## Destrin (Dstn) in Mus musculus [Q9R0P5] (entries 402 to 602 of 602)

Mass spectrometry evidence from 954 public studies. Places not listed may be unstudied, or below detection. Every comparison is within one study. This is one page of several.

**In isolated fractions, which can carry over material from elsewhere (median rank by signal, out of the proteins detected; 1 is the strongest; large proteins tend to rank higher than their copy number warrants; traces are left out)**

- small intestine, extracellular vesicles; rank 160 of 900 (1 study)
- retina photoreceptor segments, photoreceptor segments; rank 300 of 3000 (1 study)
- blood serum, VLDL; rank 180 of 960 (1 study)
- iKras PDAC cells, OOPS organic phase; rank 300 of 2600 (1 study)
- pancreatic cancer cells, culture medium; rank 310 of 2800 (1 study)
- hippocampus, synaptosomes; rank 370 of 3900 (6 studies, 220 to 670)
- epiblast stem cells, chromatin; rank 380 of 4000 (1 study)
- liver, extracellular matrix; rank 320 of 2800 (1 study)
- pancreas, extracellular matrix-enriched fraction; rank 220 of 1200 (1 study)
- striatum, extracellular vesicles; rank 180 of 790 (1 study)
- dental epithelium, cytoplasm; rank 180 of 790 (1 study)
- hepatocytes, culture medium; rank 240 of 1400 (1 study)
- cerebral cortex, synaptosomes; rank 530 of 6400 (2 studies, 230 to 830)
- hepatic stellate cells, cytosol; rank 370 of 3100 (1 study)
- iKras PDAC cells, RNA-bound proteins (OOPS interface); rank 320 of 2200 (1 study)
- intestinal organoids, mitochondria; rank 350 of 2700 (1 study)
- MIN6 cells, culture medium; rank 220 of 1100 (1 study)
- 8661 pancreatic cancer cells, culture medium; rank 350 of 2600 (1 study)
- brain, synaptoneurosomes; rank 450 of 4300 (1 study)
- 4T1 cells, big extracellular vesicles; rank 180 of 620 (1 study)
- T-cell blasts, T-cell immunological synaptosomes; rank 410 of 3300 (1 study)
- Melan-a cells, culture medium; rank 210 of 850 (1 study)
- dermal microvascular endothelial cells, extracellular vesicles; rank 410 of 3300 (1 study)
- pancreatic cancer cell lines, culture medium; rank 180 of 650 (1 study)
- cortical cultures, culture medium (Mus musculus with Human alphaherpesvirus 1); rank 370 of 2600 (1 study)
- small intestinal epithelial cells, cytosol; rank 540 of 4900 (1 study)
- primary myoblasts, cytoplasm; rank 480 of 3800 (1 study)
- retina outer nuclear layer, outer nuclear layer; rank 440 of 3200 (1 study)
- MIN6 cells, extracellular vesicles; rank 260 of 1100 (1 study)
- striatum, synaptic membranes; rank 390 of 2400 (1 study)
- cortical neurons, axons; rank 280 of 1100 (1 study)
- brain endothelial cells, culture medium; rank 370 of 2000 (1 study)
- liver, nuclear extract; rank 660 of 6500 (1 study)
- 3T3-J2 fibroblasts, culture medium; rank 280 of 1100 (1 study)
- cortical cultures, culture medium; rank 430 of 2500 (1 study)
- 9091 pancreatic cancer cells, culture medium; rank 460 of 2700 (1 study)
- cortical neurons, membranes; rank 390 of 1900 (1 study)
- cultured cancer cell lines, extracellular vesicles; rank 330 of 1400 (1 study)
- tail tendon, high salt/SDS extract; rank 310 of 1100 (1 study)
- embryonic stem cells, nucleus; rank 680 of 5400 (2 studies, 390 to 970)
- synaptosomes; rank 510 of 3000 (1 study)
- brain, extracellular vesicles; rank 390 of 1600 (4 studies, 150 to 520)
- bone marrow, membranes; rank 900 of 8500 (1 study)
- gonadal white adipocytes, culture medium; rank 810 of 6900 (1 study)
- C2C12 cells, nucleus; rank 740 of 5800 (1 study)
- reprogrammed hepatocytes, culture medium; rank 420 of 1700 (1 study)
- brain, synaptosomes; rank 460 of 1800 (1 study)
- heart, membranes; rank 760 of 4900 (1 study)
- primary hepatocytes, culture medium; rank 600 of 2900 (1 study)
- heart, mitochondria; rank 500 of 2000 (1 study)
- heart, decellularized extracellular matrix; rank 580 of 2600 (1 study)
- T-cell blasts, exosomes; rank 670 of 3500 (1 study)
- brain, membranes; rank 550 of 2300 (2 studies, 210 to 880)
- skeletal muscle, cytosol; rank 440 of 1500 (1 study)
- early differentiated embryonic stem cells, chromatin; rank 750 of 4200 (1 study)
- dental epithelium, nucleus; rank 520 of 2000 (1 study)
- brain, mitochondria; rank 610 of 2700 (2 studies, 580 to 640)
- liver, membranes; rank 700 of 3500 (1 study)
- lung, extracellular vesicles; rank 620 of 2600 (1 study)
- urinary bladder, integral membranes; rank 520 of 1800 (1 study)
- induced regulatory T cells, cell surface; rank 600 of 2400 (1 study)
- embryonic stem cells, chromatin; rank 710 of 3400 (4 studies, 520 to 860)
- spinal cord, insoluble fraction; rank 810 of 3800 (1 study)
- SCLC cells, extracellular vesicles; rank 630 of 2300 (1 study)
- GT1-7 cells, mitochondria; rank 780 of 3400 (1 study)
- hippocampus, P2 membrane fraction; rank 730 of 2900 (1 study)
- heart left ventricle, soluble fraction; rank 1000 of 5500 (1 study)
- pancreas, soluble fraction; rank 990 of 4000 (1 study)
- cerebellum, synaptic membranes; rank 870 of 3000 (1 study)
- GT1-7 cells, light organelle pellet; rank 960 of 3500 (1 study)
- inferior colliculus, synaptosome-enriched P2 fraction; rank 1100 of 4700 (1 study)
- liver, post-nuclear supernatant; rank 1100 of 3800 (1 study)
- mesothelial cells, membranes; rank 1300 of 6000 (1 study)
- brain endothelial cells, extracellular vesicles; rank 1300 of 4900 (1 study)
- small intestinal epithelial cells, membranes; rank 1500 of 6400 (1 study)
- cerebral cortex, synaptoneurosomes; rank 1700 of 8600 (1 study)
- pluripotent stem cells, chromatin; rank 1600 of 5600 (1 study)

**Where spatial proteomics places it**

- actin-binding proteins; cortical neurons
- cytoplasm; liver

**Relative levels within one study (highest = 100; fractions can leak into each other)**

- intestinal smooth muscle 100, intestinal crypt (Paneth cell-enriched) 25, intestinal villus 23
- lung 100, kidney 25, spleen 14, thymus 7
- cultured microglia 100, microglia 77, BV-2 cells 33
- stomach 100, large intestine 96, small intestine 39, lung 31, down to skeletal muscle 7
- paw skin 100, dorsal spinal cord 50, sciatic nerve 21, dorsal root ganglion 17
- fractions of neural stem cells: cytosol 100, whole 49, nucleus 7
- rod photoreceptors 100, cone photoreceptors 50, retina 28
- fractions of 4T1 cells: large extracellular vesicles 100, blebbisomes 78, small extracellular vesicles 72, 2800 g pellet 64, down to motile vesicles 32

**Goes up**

- 3T3-L1 adipocytes differentiated in culture | Lactobacillus reuteri lysate vs untreated, day 8 of differentiation | 2× (n=4)
- secreted proteins in concentrated culture supernatant of mouse 9091 pancreatic cancer cells | trametinib plus nintedanib (3 days) vs untreated | 2.7× (n=3)
- secreted proteins in concentrated culture supernatant of mouse 9091 pancreatic cancer cells | trametinib plus nintedanib (7 days) vs untreated | 2.4× (n=3)
- primary B cells from mouse lymph nodes | activated vs naive | 1.6× (n=3)
- splenic CD23+ B cells from mice, purified and stimulated in vitro | TLR9 ligand added vs none, in wild-type B cells stimulated with anti-IgM and anti-CD40 | 2.3× (n=4)
- splenic CD23+ B cells from mice, purified and stimulated in vitro | TLR9 ligand added vs none, in Rock1 knockout B cells stimulated with anti-IgM and anti-CD40 | 2.1× (n=4)
- B cells purified from lymph nodes of adult C57BL/6 mice | anti-CD40 (40 h) vs naive | 1.7× (n=3)
- B cells purified from lymph nodes of adult C57BL/6 mice | anti-IgM (40 h) vs naive | 1.6× (n=3)
- B cells purified from lymph nodes of adult C57BL/6 mice | anti-IgM + anti-CD40 (40 h) vs naive | 1.8× (n=3)
- B cells purified from lymph nodes of adult C57BL/6 mice | anti-IgM + anti-CD40 + IL-4 (40 h) vs naive | 1.6× (n=3)
- sorted CD45-intermediate B220-intermediate IgM-negative pro- and pre-B cell precursors from bone marrow of mice | leukemia with heterozygous mutant IL7R vs control pro/pre-B cells | 1.6× (n=3)
- cultured Kras-driven mouse cancer cells (PMXS vector control line) | interferon gamma vs untreated | 1.5× (n=3)
- cultured mouse cells with mutant ZNG1 vs cultured mouse cells with wild-type ZNG1 | ZNG1 mutant vs wild type, both with Beng50 | 1.7× (n=4)
- mouse E14Tg2a embryonic stem cells | serum/LIF steady state vs 2iL ground state | 2.6× (n=3)
- mouse E14Tg2a embryonic stem cells | 2iL to serum/LIF for 1 day vs 2iL | 1.8× (n=3)
- mouse E14Tg2a embryonic stem cells | 2iL to serum/LIF for 3 days vs 2iL | 1.5× (n=3)
- mouse E14Tg2a embryonic stem cells | 2iL to serum/LIF for 7 days vs 2iL | 2.1× (n=3)
- epididymal visceral white adipose tissue of mice | 4 weeks high-fat diet then 4 weeks chow vs 8 weeks regular chow | 3.7× (n=5)
- gastrocnemius muscle of adult male mice | COX10 knockout vs wild type | 1.9× (n=3)
- heart tissue of mice | heterozygous Chchd10 mutant knock-in vs wild type | 1.9× (n=4)
- left ventricular cardiac tissue of six-month-old mice | desmin knock-out vs wild type | 1.6× (n=5)
- neutrophils differentiated from mouse Hoxb8 cells for 4 days vs mouse Hoxb8 cell-derived progenitors, before differentiation | day 4 neutrophils vs day 0 progenitors, control cells | 17× (n=3)
- immortalized bone-marrow-derived macrophages from mice | Pam3CSK4 priming then transfected Kdo2-lipid A vs untreated | 1.6× (n=3)
- small intestinal organoids from VillinCreER T2 Cdk8 flox/flox Cdk19 knockout mice | 4-OHT-induced Cdk8 deletion (Cdk8/19 knockout) vs ethanol vehicle | 1.6× (n=3)
- cultured mouse keratinocytes co-cultured with dermal fibroblasts | Foxn1 overexpression vs GFP control, both in hypoxia | 1.6×
- kidney of adult mice | unilateral ureteral obstruction vs sham operation | 1.7× (n=5)
- livers of 5-week-old HyD-LIR flox/flox mice | hepatocyte-specific HyD-LIR-Venus expression (Alb-Cre) vs HyD-LIR flox/flox control without Cre | 1.5×
- liver of C57BL/6N-background mice | Apc/Smad4 intestinal cancer cachexia vs wild-type littermates, females | 1.5× (n=2)
- liver of C57BL/6N-background mice | Apc/Smad4 intestinal cancer cachexia vs wild-type littermates, males | 1.5× (n=2)
- liver of BALB/c nude mice | SEKI melanoma xenograft cachexia vs tumour-free controls, males | 1.3× (n=2)
- livers of adult female mice after 24 h fasting | hepatocyte Tsc1 knockout with RagA GTP vs wild type | 1.5× (n=4)
- cytoplasmic fraction of livers from 3-month-old C57BL/6 mice | hepatocyte-specific Atg7 knockout vs control | 1.5×
- matrix vesicles isolated from extracellular matrix of MC3T3-E1 mouse osteoblast cultures | day 21 vs day 7 of osteogenic differentiation | 1.8× (n=3)
- SILAC heavy-labelled mouse MIN6 insulinoma cells | obese-mouse adipocyte EVs (ultracentrifugation) vs vehicle | 1.8× (n=4)
- purified monocytic myeloid-derived suppressor cells differentiated ex vivo from bone marrow of C57BL/6 mice vs ex vivo differentiated bone marrow-derived myeloid cells of C57BL/6 mice cultured in B16F0-MCSF conditioned medium | monocytic MDSC vs TAM | 8.8× (n=3)
- mouse NIH-3T3 fibroblasts | valinomycin vs vehicle | 1.5× (n=3)
- oocytes isolated from mouse ovaries | postnatal day 15 vs day 10 | 1.9× (n=6)
- pancreas of mice | cerulein-induced acute pancreatitis vs sham | 1.7× (n=6)
- primary hepatocytes isolated from liver of adult male C57BL/6NTac mice and 2D-cultured vs liver of adult male C57BL/6NTac mice | 24 h 2D culture of primary hepatocytes vs whole liver | 1.8× (n=8)
- phagosomes isolated from RAW264.7 mouse macrophages | IFN-γ activation vs resting | 4.4× (n=3)
- sorted blood reticulocytes of mice | Ube2h conditional knockout (Vav1-Cre) vs wild type | 1.6× (n=3)
- sorted blood reticulocytes of mice | Maea conditional knockout (Vav1-Cre) vs wild type | 2.5× (n=2)
- sorted male germ cells from mouse testis | round spermatids vs late diplotene spermatocytes | 1.7× (n=3)
- testes of adult mice | Mov10l1 conditional knockout vs littermate control | 1.9× (n=5)
- in vitro polarised CD4+ T cells from spleen and lymph nodes of mice | pathogenic Th2 (TSLP + anti-GITR) vs classical Th2 polarisation, in HDAC1 knockout cells | 1.4× (n=4)

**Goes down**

- aorta arch of adult male Ldlr-/- mice | high-fat diet vs normal chow diet | 2× (n=5)
- aorta segments of adult male Apoe-/- mice | angiotensin II infusion vs saline | 3.4× (n=48)
- aorta segments of adult male Ldlr-/- mice | angiotensin II infusion vs saline | 2.6× (n=48)
- aorta of Ldlr-deficient mice | high-fat diet vs regular chow diet, 6 months | 2.4× (n=4)
- whole aorta of Srf-floxed mice treated with tamoxifen | smooth muscle Srf knockout vs Cre-negative control | 1.7× (n=6)
- blastocysts from C57BL/6J female x PWK/PhJ male mice, cultured in vitro from 8-cell embryos vs full-grown oocytes of C57BL/6J female mice | blastocyst vs full-grown oocyte | 2.2× (n=2)
- single pre-implantation mouse embryos | mTOR inhibitor (5 days) vs normal E4.5 | 1.6× (n=4)
- blood plasma of haptoglobin-knockout mice | 5 days after Trypanosoma brucei brucei infection vs before infection, in haptoglobin-knockout mice | 2.2× (n=4)
- blood plasma of haptoglobin-knockout mice | 12 days after Trypanosoma brucei brucei infection vs before infection, in haptoglobin-knockout mice | 1.8× (n=3)
- FACS-sorted blood progenitor cells from mice | GATA-2 -77 enhancer mutant vs wild type | 1.9× (n=3)
- membrane fraction of bone marrow cells from INR leukemic mice co-cultured with bone marrow endothelial cells | Compound 27 Elovl1 inhibitor (7 days) vs vehicle | 2× (n=3)
- bronchoalveolar lavage fluid of mice | LPS (48 h) vs unchallenged, mannose receptor knockout mice | 1.6×
- carotid artery and aortic vessel segments of ApoE-/- C57BL/6J mice on a high-fat diet after tandem stenosis surgery | unstable plaque vs healthy plaque-free artery | 2.5× (n=8)
- decellularized extracellular matrix of colon from mice | DSS colitis day 10 vs healthy | 2.1× (n=5)
- EpCAM+ colonic epithelial cells sorted from distal colon of C57BL/6 mice | wild-type C. rodentium-attached cells (6 dpi) vs uninfected | 2.1× (n=3)
- EpCAM+ colonic epithelial cells sorted from distal colon of C57BL/6 mice | CRM12 C. rodentium-attached cells (6 dpi) vs uninfected | 1.9× (n=3)
- mouse embryonic fibroblasts and early iPSC colonies during reprogramming with Yamanaka factors | CYLD-deficient vs wild-type, day 3 of reprogramming | 1.6× (n=3)
- mouse embryonic fibroblasts and early iPSC colonies during reprogramming with Yamanaka factors | CYLD-deficient vs wild-type, day 4 of reprogramming | 2.6× (n=3)
- chromatin purified by SPACE from 46C mouse embryonic stem cells | 2i + LIF medium vs serum + LIF medium | 1.6× (n=2)
- 46C mouse embryonic stem cells | 2i + LIF medium vs serum + LIF medium | 1.6× (n=2)
- mouse embryonic stem cell-derived gastruloids | 48 h vs 0 h | 1.5× (n=3)
- mouse embryonic stem cell-derived gastruloids | 72 h vs 0 h | 1.9× (n=3)
- mouse embryonic stem cell-derived gastruloids | 96 h vs 0 h | 1.7× (n=3)
- mouse embryonic stem cell-derived gastruloids | 120 h vs 0 h | 2.3× (n=3)
- intestinal epithelial cells isolated from the colon of mice | wild-type Citrobacter rodentium infection vs uninfected | 2.1× (n=2)
- leukemia stem cell-enriched GFP+Kit+ bone marrow cells from mice transplanted with LSK cells transduced with an oncogene | AML1-ETO-driven vs MLL-AF9-driven leukemia | 2.7× (n=4)
- mitochondria isolated from liver of adult C3H/HeJ mice | DEN-induced tumor vs saline-treated liver | 2.8× (n=8)
- mitochondria isolated from liver of adult C3H/HeJ mice | DEN-induced tumor vs nontumor tissue of DEN-treated mice | 1.7× (n=9)
- ultrapure mitochondria isolated from liver of adult male C57BL/6N mice on a chow diet | IMT vs vehicle, both on a chow diet | 2.1× (n=3)
- oocyte-like cells (mini-oocytes) induced in culture from mouse embryonic stem cells vs fully grown oocytes collected from ovaries of mice | 4F mini-oocytes (day 21) vs in vivo fully grown oocytes | 2.6× (n=3)
- oocyte-like cells (mini-oocytes) induced in culture from mouse embryonic stem cells vs fully grown oocytes collected from ovaries of mice | 8F mini-oocytes (day 21) vs in vivo fully grown oocytes | 3× (n=3)
- superior mesenteric artery of 14-week-old mice | smooth muscle-specific LRP1 knockout vs wild type | 2.3× (n=4)

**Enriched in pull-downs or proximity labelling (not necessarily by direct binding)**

- anti-FLAG pull-downs from crosslinked chromatin of mouse embryonic stem cells | Morc3-3xFLAG pull-down vs untagged control pull-down | quantified only in Morc3-FLAG (n=3)
- anti-FLAG pull-downs from hippocampus of P150 mice | PSD95-FLAG pull-down vs no-FLAG control | quantified only in P150 hippocampus WT (n=3)
- streptavidin pull-downs from medial forebrain bundle of adult mice with APEX2 expressed in dopaminergic neurons | APEX2 labeling vs APEX2-negative control | 3.2× (n=4)
- streptavidin pull-downs from mouse P19 cells expressing gamma2-COP-ultraID vs streptavidin pull-downs from mouse P19 cells expressing ultraID-Ago2 | gamma2-COP-ultraID pull-down vs Ago2-ultraID pull-down, mock-treated | quantified only in gamma2-COP mock (n=3)
- streptavidin pull-downs from ventral midbrain of adult mice with APEX2 expressed in dopaminergic neurons | APEX2 labeling vs APEX2-negative control | 4.1× (n=4)

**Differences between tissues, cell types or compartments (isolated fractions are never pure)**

- extracellular vesicles from mouse 4T1 breast cancer cells | MoVes vs small EVs | 2× lower (n=3)
- extracellular vesicles from mouse 4T1 breast cancer cells | MoVes vs large EVs | 3.6× lower (n=3)
- Mus musculus brain | pericentric heterochromatin vs whole nuclei, brain | quantified only in brain nuclei (n=3)
- Mus musculus | brain capillary fraction vs whole brain lysate | 6.4× lower (n=4)
- Mus musculus synaptic membranes | cerebellum vs hippocampus, males | 5.7× higher (n=4)
- Mus musculus | GFP-positive interneurons vs GFP-negative cells, both from sham mice | 2.1× higher (n=6)
- Mus musculus | dorsal spinal cord vs dorsal root ganglia | 3× higher (n=6)
- FACS-sorted cells from mouse embryonic stem cell-derived gastruloids | BFP-positive vs reporter-negative cells | 1.7× higher (n=3)
- laser-capture microdissected regions of mouse small intestine | crypt region (Paneth cell-enriched) vs smooth muscle | 3.9× lower (n=3)
- Mus musculus nuclear extract | kidney vs liver, ZT4 | 1.9× higher (n=3)
- Mus musculus nuclear extract | kidney vs liver, ZT7 | 1.5× higher (n=3)
- Mus musculus | abscess vs cortex, 4 days post infection | 3.6× higher (n=3)
- heart tissue of mice | left atrium vs left ventricle | 1.5× higher (n=3)
- Mus musculus | Lgr5-high cells vs Lgr5-low cells | 1.5× lower (n=12)
- Mus musculus | lung vs kidney | 3.4× higher (n=3)
- Mus musculus membranes | lung vs liver | 2.6× higher (n=3)
- Mus musculus nuclear extract | lung vs liver, ZT7 | 4.5× higher (n=3)
- mouse neural stem cells | nucleus vs whole cell input | 7.1× lower (n=4)
- mouse neural stem cells | nucleus vs cytosol | 14× lower (n=4)
- Mus musculus | outer nuclear layer vs photoreceptor segments, in control mice | 1.6× lower (n=6)
- heart tissue of mice | right atrium vs right ventricle | 1.5× higher (n=3)
- Mus musculus | epithelial cell-enriched fraction vs whole jejunum tissue | 2.3× lower (n=9)
- Mus musculus T-cell blasts | TIS vs parental cell lysate | 29× higher (n=3)
- Mus musculus T-cell blasts | exosomes vs parental cell lysate | 6.1× higher (n=3)
- Mus musculus T-cell blasts | TIS vs parental cell lysate | 31× higher (n=3)
- Mus musculus T-cell blasts | exosomes vs parental cell lysate | 12× higher (n=3)
- Mus musculus | thymus vs spleen | 2.2× lower (n=3)

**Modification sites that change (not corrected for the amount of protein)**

- S3 phosphorylation (Q9R0P5): mouse 3T3-L1 adipocytes differentiated in culture | TNF vs untreated, both insulin-stimulated | 1.6× higher (n=4)
- S3 phosphorylation (Q9R0P5): mouse 3T3-L1 adipocytes differentiated in culture | antimycin A vs untreated, both insulin-stimulated | 2.5× lower (n=4)
- S3 phosphorylation (Q9R0P5): mouse Ba/F3 pro-B cells expressing JAK2 V617F | Ybx1 shRNA knockdown vs non-targeting shRNA | 2.5× higher (n=4)
- S3 phosphorylation (Q9R0P5): mouse Ba/F3 cells expressing FLT3-ITD with the insertion in the juxtamembrane domain | quizartinib (24 h) vs untreated | 1.7× higher (n=4)
- S3 phosphorylation (Q9R0P5): ULK1/ULK2 double knockout mouse embryonic fibroblasts | HBSS starvation (1 h) vs fed DMEM, in ULK1-re-expressing cells | 1.8× lower (n=5)